## Ptprt, protein-tyrosine-phosphatase, Rattus norvegicus

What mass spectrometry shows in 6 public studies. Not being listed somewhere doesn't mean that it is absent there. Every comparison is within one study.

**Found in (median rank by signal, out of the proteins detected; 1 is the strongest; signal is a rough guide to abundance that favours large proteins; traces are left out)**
- frontal cortex [rank 3000 of 5800 (2 studies, 2600 to 3400)]
- hippocampus [rank 4600 of 8500 (2 studies, 4300 to 4900)]
- INS-1E cells [rank 6800 of 10000 (1 study)]

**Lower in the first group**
- thapsigargin 200 nM (16 h) vs untreated — rat INS-1E insulinoma cells — 2× (n=2)
- thapsigargin 200 nM (24 h) vs untreated — rat INS-1E insulinoma cells — 2.1× (n=2)